Sus scrofa IGF2R (Insulin like growth factor 2 receptor)

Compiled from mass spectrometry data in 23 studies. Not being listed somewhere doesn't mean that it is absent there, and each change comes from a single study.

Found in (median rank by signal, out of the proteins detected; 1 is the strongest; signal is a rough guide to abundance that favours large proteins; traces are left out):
ileal contents — #42 of 270 (1 study)
granulosa cells — #170 of 3700 (2 studies, 140 to 200)
anterior pituitary cells — #270 of 6400 (1 study)
fermented sausage (Sus scrofa with Lactococcus lactis) — #320 of 1900 (1 study)
endometrium — #920 of 5100 (1 study)
pancreatic ductal organoids — #1300 of 8300 (1 study)
blood plasma — #480 of 1000 (1 study)
kidney — #1000 of 3300 (1 study)
peripheral blood mononuclear cells — #1200 of 2800 (1 study)
liver — #1700 of 5600 (1 study)
IPEC-J2 cells (Sus scrofa with Salmonella enterica) — #1100 of 2100 (1 study)
right atrium — #1800 of 5200 (1 study)
IPEC-J2 cells — #1200 of 2000 (1 study)
pancreas — #2100 of 6500 (2 studies, 1800 to 2400)
left ventricle — #1800 of 5000 (1 study)
right ventricle — #1900 of 5000 (1 study)
left atrium — #1900 of 5200 (1 study)
airway leukocytes — #1300 of 2400 (1 study)
stomach fundus — #1400 of 2400 (1 study)
longissimus dorsi muscle — #2200 of 5100 (1 study)
lung — #2600 of 6100 (1 study)
jejunum — #2000 of 3500 (1 study)
ileum — #2000 of 3300 (1 study)
lung lower lobe — #2000 of 3200 (1 study)
proximal colon — #2200 of 3500 (1 study)
cecum — #2400 of 3500 (1 study)
lung — #2900 of 4600 (1 study)

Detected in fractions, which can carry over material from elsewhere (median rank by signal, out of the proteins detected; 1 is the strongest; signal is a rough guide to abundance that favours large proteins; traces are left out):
blood serum, depleted of abundant proteins — #110 of 390 (1 study)
gastric parietal cells, stimulation-associated vesicles — #480 of 2400 (1 study)
gastric parietal cells, tubulovesicles — #580 of 2400 (1 study)

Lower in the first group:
6 months vs 0 months old, large-body Lijiang pigs [longissimus dorsi muscle of large-body Lijiang pigs]: 1.6x (n=3)